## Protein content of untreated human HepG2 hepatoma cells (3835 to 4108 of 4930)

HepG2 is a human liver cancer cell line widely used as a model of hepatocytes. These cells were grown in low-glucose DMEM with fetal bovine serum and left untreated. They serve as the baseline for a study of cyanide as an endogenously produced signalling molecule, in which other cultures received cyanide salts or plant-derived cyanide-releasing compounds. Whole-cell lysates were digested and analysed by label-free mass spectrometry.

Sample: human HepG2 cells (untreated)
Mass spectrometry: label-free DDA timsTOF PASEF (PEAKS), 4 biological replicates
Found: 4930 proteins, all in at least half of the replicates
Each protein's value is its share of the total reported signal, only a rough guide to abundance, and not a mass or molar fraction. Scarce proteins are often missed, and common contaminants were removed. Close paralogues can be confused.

rank,gene,protein,abundance (ppm)
3835,USP19,Ubiquitin carboxyl-terminal hydrolase 19,28
3836,PEX16,Peroxisomal membrane protein PEX16,28
3837,SPC24,Kinetochore protein Spc24,28
3838,SORBS1,Sorbin and SH3 domain-containing protein 1,28
3839,TMEM263,Transmembrane protein 263,28
3840,SIRT3,"NAD-dependent protein deacetylase sirtuin-3, mitochondrial",28
3841,TRAPPC3,Trafficking protein particle complex subunit 3,28
3842,AASDHPPT,L-aminoadipate-semialdehyde dehydrogenase-phosphopantetheinyl transferase,28
3843,DENND1A,DENN domain-containing protein 1A,28
3844,PPA2,"Inorganic pyrophosphatase 2, mitochondrial",28
3845,PTRH1,Peptidyl-tRNA hydrolase,28
3846,FANCG,Fanconi anemia group G protein,28
3847,KLF16,Krueppel-like factor 16,28
3848,SNX9,Sorting nexin-9,28
3849,TK1,"Thymidine kinase, cytosolic",28
3850,NFRKB,Nuclear factor related to kappa-B-binding protein,28
3851,COTL1,Coactosin-like protein,28
3852,ASCC3,Activating signal cointegrator 1 complex subunit 3,28
3853,AKAP17A,A-kinase anchor protein 17A,28
3854,CHD2,Chromodomain-helicase-DNA-binding protein 2,28
3855,ZMAT2,Zinc finger matrin-type protein 2,28
3856,HLA-C,"HLA class I histocompatibility antigen, C alpha chain",28
3857,DMAC2,Distal membrane-arm assembly complex protein 2,28
3858,SWAP70,Switch-associated protein 70,28
3859,CIT,Citron Rho-interacting kinase,28
3860,AHCYL2,Adenosylhomocysteinase 3,28
3861,YEATS4,YEATS domain-containing protein 4,28
3862,HGH1,Protein HGH1 homolog,28
3863,RHOT1,Mitochondrial Rho GTPase 1,28
3864,AVEN,Cell death regulator Aven,28
3865,UBE2T,Ubiquitin-conjugating enzyme E2 T,28
3866,SSH3,Protein phosphatase Slingshot homolog 3,28
3867,AMBRA1,Activating molecule in BECN1-regulated autophagy protein 1,28
3868,TTC9C,Tetratricopeptide repeat protein 9C,28
3869,RBM6,RNA-binding protein 6,28
3870,KIF21A,Kinesin-like protein KIF21A,28
3871,MAGED4,Melanoma-associated antigen D4,28
3872,AGGF1,Angiogenic factor with G patch and FHA domains 1,28
3873,MOCS3,Adenylyltransferase and sulfurtransferase MOCS3,28
3874,C19orf25,UPF0449 protein C19orf25,28
3875,OGFOD1,Prolyl 3-hydroxylase OGFOD1,28
3876,CTU2,Cytoplasmic tRNA 2-thiolation protein 2,27
3877,CDK2,Cyclin-dependent kinase 2,27
3878,ACAD10,Acyl-CoA dehydrogenase family member 10,27
3879,HECTD3,E3 ubiquitin-protein ligase HECTD3,27
3880,PBRM1,Protein polybromo-1,27
3881,LRRC8E,Volume-regulated anion channel subunit LRRC8E,27
3882,PPP1R12C,Protein phosphatase 1 regulatory subunit 12C,27
3883,SHC1,SHC-transforming protein 1,27
3884,PPIE,Peptidyl-prolyl cis-trans isomerase E,27
3885,RNF31,E3 ubiquitin-protein ligase RNF31,27
3886,GTF2A1,Transcription initiation factor IIA subunit 1,27
3887,POLG2,DNA polymerase subunit gamma-2,27
3888,PLXND1,Plexin-D1,27
3889,OSTF1,Osteoclast-stimulating factor 1,27
3890,EIF3K,Eukaryotic translation initiation factor 3 subunit K,27
3891,VPS26B,Vacuolar protein sorting-associated protein 26B,27
3892,RB1,Retinoblastoma-associated protein,27
3893,BUD23,18S rRNA (guanine-N(7))-methyltransferase,27
3894,SMYD5,Protein-lysine N-trimethyltransferase SMYD5,27
3895,DNAJC1,DnaJ homolog subfamily C member 1,27
3896,DRG2,Developmentally-regulated GTP-binding protein 2,27
3897,SP3,Transcription factor Sp3,27
3898,RBM4B,RNA-binding protein 4B,27
3899,H2BC20P,Putative histone H2B type 2-C,27
3900,UNG,Uracil-DNA glycosylase,27
3901,MAP3K7,Mitogen-activated protein kinase kinase kinase 7,27
3902,TUT4,Terminal uridylyltransferase 4,27
3903,NUDT8,Mitochondrial coenzyme A diphosphatase NUDT8,27
3904,DCAKD,Dephospho-CoA kinase domain-containing protein,27
3905,RGPD3,RanBP2-like and GRIP domain-containing protein 3,27
3906,TIMELESS,Protein timeless homolog,27
3907,GTF2E2,Transcription initiation factor IIE subunit beta,27
3908,UBE2S,Ubiquitin-conjugating enzyme E2 S,27
3909,SHCBP1,SHC SH2 domain-binding protein 1,27
3910,FCGRT,IgG receptor FcRn large subunit p51,27
3911,HPCAL1,Hippocalcin-like protein 1,27
3912,TUBA4A,Tubulin alpha-4A chain,27
3913,OAS3,2'-5'-oligoadenylate synthase 3,27
3914,DQX1,ATP-dependent RNA helicase homolog DQX1,27
3915,MSMO1,Methylsterol monooxygenase 1,27
3916,PPP4R3A,Serine/threonine-protein phosphatase 4 regulatory subunit 3A,27
3917,ZMYM4,Zinc finger MYM-type protein 4,27
3918,LLPH,Protein LLP homolog,27
3919,GIT1,ARF GTPase-activating protein GIT1,27
3920,L2HGDH,"L-2-hydroxyglutarate dehydrogenase, mitochondrial",27
3921,PCGF6,Polycomb group RING finger protein 6,27
3922,CASP8,Caspase-8,27
3923,TXNDC11,Thioredoxin domain-containing protein 11,27
3924,DDX20,Probable ATP-dependent RNA helicase DDX20,27
3925,CMSS1,Protein CMSS1,27
3926,ZZEF1,Zinc finger ZZ-type and EF-hand domain-containing protein 1,27
3927,PURB,Transcriptional regulator protein Pur-beta,27
3928,THOC1,THO complex subunit 1,27
3929,DCTN6,Dynactin subunit 6,27
3930,DDX3Y,ATP-dependent RNA helicase DDX3Y,26
3931,MAN1B1,"Endoplasmic reticulum mannosyl-oligosaccharide 1,2-alpha-mannosidase",26
3932,TMSB10,Thymosin beta-10,26
3933,CLCN6,H(+)/Cl(-) exchange transporter 6,26
3934,DUSP12,Dual specificity protein phosphatase 12,26
3935,TAF6L,TAF6-like RNA polymerase II p300/CBP-associated factor-associated factor 65 kDa subunit 6L,26
3936,LRCH4,Leucine-rich repeat and calponin homology domain-containing protein 4,26
3937,POF1B,Protein POF1B,26
3938,CUTC,Copper homeostasis protein cutC homolog,26
3939,TRMT2A,tRNA (uracil-5-)-methyltransferase homolog A,26
3940,NUDT19,Acyl-coenzyme A diphosphatase NUDT19,26
3941,USE1,Vesicle transport protein USE1,26
3942,PRR12,Proline-rich protein 12,26
3943,WDR91,WD repeat-containing protein 91,26
3944,PRKCD,Protein kinase C delta type,26
3945,KIF15,Kinesin-like protein KIF15,26
3946,CTTNBP2,Cortactin-binding protein 2,26
3947,GID8,Glucose-induced degradation protein 8 homolog,26
3948,NFATC2,"Nuclear factor of activated T-cells, cytoplasmic 2",26
3949,ARMC8,Armadillo repeat-containing protein 8,26
3950,CCND1,G1/S-specific cyclin-D1,26
3951,CCDC97,Coiled-coil domain-containing protein 97,26
3952,ARID2,AT-rich interactive domain-containing protein 2,26
3953,KHDRBS3,"KH domain-containing, RNA-binding, signal transduction-associated protein 3",26
3954,CDK13,Cyclin-dependent kinase 13,26
3955,YES1,Tyrosine-protein kinase Yes,26
3956,NDUFB1,NADH dehydrogenase [ubiquinone] 1 beta subcomplex subunit 1,26
3957,NDUFAF5,"Arginine-hydroxylase NDUFAF5, mitochondrial",26
3958,STEAP3,Metalloreductase STEAP3,26
3959,FADS2,Acyl-CoA 6-desaturase,26
3960,ZBTB7A,Zinc finger and BTB domain-containing protein 7A,26
3961,KMT2A,Histone-lysine N-methyltransferase 2A,26
3962,DCP1B,mRNA-decapping enzyme 1B,26
3963,PIK3CG,"Phosphatidylinositol 4,5-bisphosphate 3-kinase catalytic subunit gamma isoform",26
3964,BCL7C,B-cell CLL/lymphoma 7 protein family member C,26
3965,ANKRD13A,Ankyrin repeat domain-containing protein 13A,26
3966,POLR1E,DNA-directed RNA polymerase I subunit RPA49,26
3967,MVB12B,Multivesicular body subunit 12B,26
3968,PPP1R21,Protein phosphatase 1 regulatory subunit 21,26
3969,TCIRG1,V-type proton ATPase 116 kDa subunit a 3,26
3970,DECR2,"Peroxisomal 2,4-dienoyl-CoA reductase [(3E)-enoyl-CoA-producing]",26
3971,VPS33A,Vacuolar protein sorting-associated protein 33A,26
3972,VRK3,Serine/threonine-protein kinase VRK3,26
3973,VPS13A,Intermembrane lipid transfer protein VPS13A,26
3974,NFYC,Nuclear transcription factor Y subunit gamma,26
3975,SNF8,Vacuolar-sorting protein SNF8,26
3976,LIME1,Lck-interacting transmembrane adapter 1,25
3977,WDR6,tRNA (34-2'-O)-methyltransferase regulator WDR6,25
3978,LMTK2,Serine/threonine-protein kinase LMTK2,25
3979,SFSWAP,"Splicing factor, suppressor of white-apricot homolog",25
3980,ABCB7,"Iron-sulfur clusters transporter ABCB7, mitochondrial",25
3981,TAF5,Transcription initiation factor TFIID subunit 5,25
3982,CRLF1,Cytokine receptor-like factor 1,25
3983,DCAF5,DDB1- and CUL4-associated factor 5,25
3984,SEMA6B,Semaphorin-6B,25
3985,YIF1B,Protein YIF1B,25
3986,MCRIP1,Mapk-regulated corepressor-interacting protein 1,25
3987,PIK3R4,Phosphoinositide 3-kinase regulatory subunit 4,25
3988,EIF2AK3,Eukaryotic translation initiation factor 2-alpha kinase 3,25
3989,SUMO2,Small ubiquitin-related modifier 2,25
3990,DCAF1,DDB1- and CUL4-associated factor 1,25
3991,PYCR3,Pyrroline-5-carboxylate reductase 3,25
3992,GAS2,Growth arrest-specific protein 2,25
3993,EXOC8,Exocyst complex component 8,25
3994,BAIAP2,BAR/IMD domain-containing adapter protein 2,25
3995,CCDC25,Coiled-coil domain-containing protein 25,25
3996,ABHD11,sn-1-specific diacylglycerol lipase ABHD11,25
3997,TBX3,T-box transcription factor TBX3,25
3998,GATC,"Glutamyl-tRNA(Gln) amidotransferase subunit C, mitochondrial",25
3999,BRAT1,Integrator complex assembly factor BRAT1,25
4000,POLR3B,DNA-directed RNA polymerase III subunit RPC2,25
4001,RPS6KA4,Ribosomal protein S6 kinase alpha-4,25
4002,ZFP36L2,mRNA decay activator protein ZFP36L2,25
4003,DCBLD2,"Discoidin, CUB and LCCL domain-containing protein 2",25
4004,SP110,Sp110 nuclear body protein,25
4005,B3GAT3,Galactosylgalactosylxylosylprotein 3-beta-glucuronosyltransferase 3,25
4006,TLK2,Serine/threonine-protein kinase tousled-like 2,25
4007,CDKN2A,Cyclin-dependent kinase inhibitor 2A,25
4008,MDM2,E3 ubiquitin-protein ligase Mdm2,25
4009,BAK1,Bcl-2 homologous antagonist/killer,25
4010,UBP1,Upstream-binding protein 1,25
4011,HSPA14,Heat shock 70 kDa protein 14,25
4012,MIEF1,Mitochondrial ribosome and complex I assembly factor AltMIEF1,25
4013,HSPA12A,Heat shock 70 kDa protein 12A,25
4014,EIF2B1,Translation initiation factor eIF2B subunit alpha,25
4015,WASHC4,WASH complex subunit 4,25
4016,SIGMAR1,Sigma non-opioid intracellular receptor 1,25
4017,MYO15B,Unconventional myosin-XVB,25
4018,RPTOR,Regulatory-associated protein of mTOR,25
4019,ATP12A,Potassium-transporting ATPase alpha chain 2,25
4020,PPP3CA,Protein phosphatase 3 catalytic subunit alpha,25
4021,BEND3,BEN domain-containing protein 3,25
4022,TUBGCP2,Gamma-tubulin complex component 2,25
4023,STK35,Serine/threonine-protein kinase 35,24
4024,NIF3L1,NIF3-like protein 1,24
4025,EMILIN1,EMILIN-1,24
4026,C2orf49,Ashwin,24
4027,ADCY9,Adenylate cyclase type 9,24
4028,SLC35B2,Adenosine 3'-phospho 5'-phosphosulfate transporter 1,24
4029,ISG15,Ubiquitin-like protein ISG15,24
4030,GMNN,Geminin,24
4031,ARL3,ADP-ribosylation factor-like protein 3,24
4032,PINX1,PIN2/TERF1-interacting telomerase inhibitor 1,24
4033,DEGS1,Sphingolipid delta(4)-desaturase DES1,24
4034,RPS6KB2,Ribosomal protein S6 kinase beta-2,24
4035,RAP2B,Ras-related protein Rap-2b,24
4036,TTYH3,Protein tweety homolog 3,24
4037,ANTKMT,Adenine nucleotide translocase lysine N-methyltransferase,24
4038,PI4KA,Phosphatidylinositol 4-kinase alpha,24
4039,TWNK,Twinkle mtDNA helicase,24
4040,CDKAL1,Threonylcarbamoyladenosine tRNA methylthiotransferase,24
4041,MAP7D2,MAP7 domain-containing protein 2,24
4042,DDX41,Probable ATP-dependent RNA helicase DDX41,24
4043,PTRHD1,Putative peptidyl-tRNA hydrolase PTRHD1,24
4044,SLC39A7,Zinc transporter SLC39A7,24
4045,GLTPD2,Glycolipid transfer protein domain-containing protein 2,24
4046,TRMT13,tRNA:m(4)X modification enzyme TRM13 homolog,24
4047,NUF2,Kinetochore protein Nuf2,24
4048,PALS1,Protein PALS1,24
4049,LACTB,"Serine beta-lactamase-like protein LACTB, mitochondrial",24
4050,TMEM51,Transmembrane protein 51,24
4051,NRDC,Nardilysin,24
4052,ENDOD1,Endonuclease domain-containing 1 protein,24
4053,RBBP9,Serine hydrolase RBBP9,24
4054,MED6,Mediator of RNA polymerase II transcription subunit 6,24
4055,ZFPM1,Zinc finger protein ZFPM1,24
4056,GGA3,ADP-ribosylation factor-binding protein GGA3,24
4057,CEP41,Centrosomal protein of 41 kDa,24
4058,ROCK1,Rho-associated protein kinase 1,24
4059,ALCAM,CD166 antigen,24
4060,TCEAL4,Transcription elongation factor A protein-like 4,24
4061,LPCAT1,Lysophosphatidylcholine acyltransferase 1,24
4062,CPQ,Carboxypeptidase Q,24
4063,NEDD4L,E3 ubiquitin-protein ligase NEDD4-like,24
4064,CAPN7,Calpain-7,24
4065,GIT2,ARF GTPase-activating protein GIT2,24
4066,P3H4,Endoplasmic reticulum protein SC65,24
4067,NHSL3,NHS-like protein 3,24
4068,LRSAM1,E3 ubiquitin-protein ligase LRSAM1,24
4069,COX20,"Cytochrome c oxidase assembly protein COX20, mitochondrial",24
4070,PRPS1,Ribose-phosphate pyrophosphokinase 1,24
4071,GPT,Alanine aminotransferase 1,24
4072,HJURP,Holliday junction recognition protein,24
4073,ZBTB33,Transcriptional regulator Kaiso,24
4074,UBA3,NEDD8-activating enzyme E1 catalytic subunit,24
4075,ZNF148,Zinc finger protein 148,24
4076,CHAF1A,Chromatin assembly factor 1 subunit A,24
4077,TFIP11,Tuftelin-interacting protein 11,24
4078,KIF5A,Kinesin heavy chain isoform 5A,24
4079,RER1,Protein RER1,24
4080,SNIP1,Smad nuclear-interacting protein 1,23
4081,TRIP13,Pachytene checkpoint protein 2 homolog,23
4082,CEP85,Centrosomal protein of 85 kDa,23
4083,TUBB4A,Tubulin beta-4A chain,23
4084,SAR1A,Small COPII coat GTPase SAR1A,23
4085,PET117,"Protein PET117 homolog, mitochondrial",23
4086,REXO2,"Oligoribonuclease, mitochondrial",23
4087,FBXL18,F-box/LRR-repeat protein 18,23
4088,RPP25L,Ribonuclease P protein subunit p25-like protein,23
4089,DDC,Aromatic-L-amino-acid decarboxylase,23
4090,ARAF,Serine/threonine-protein kinase A-Raf,23
4091,RALBP1,RalA-binding protein 1,23
4092,NAA25,"N-alpha-acetyltransferase 25, NatB auxiliary subunit",23
4093,CMAS,N-acylneuraminate cytidylyltransferase,23
4094,UPF2,Regulator of nonsense transcripts 2,23
4095,TRPV2,Transient receptor potential cation channel subfamily V member 2,23
4096,MED30,Mediator of RNA polymerase II transcription subunit 30,23
4097,NSL1,Kinetochore-associated protein NSL1 homolog,23
4098,TMEM201,Transmembrane protein 201,23
4099,DNAJB6,DnaJ homolog subfamily B member 6,23
4100,ATP2B4,Plasma membrane calcium-transporting ATPase 4,23
4101,MGAT2,"Alpha-1,6-mannosyl-glycoprotein 2-beta-N-acetylglucosaminyltransferase",23
4102,NOPCHAP1,NOP protein chaperone 1,23
4103,ATXN3,Ataxin-3,23
4104,TTC4,Tetratricopeptide repeat protein 4,23
4105,BCAR1,Breast cancer anti-estrogen resistance protein 1,23
4106,ADO,2-aminoethanethiol dioxygenase,23
4107,CDR2,Cerebellar degeneration-related protein 2,23
4108,PPP4R3B,Serine/threonine-protein phosphatase 4 regulatory subunit 3B,23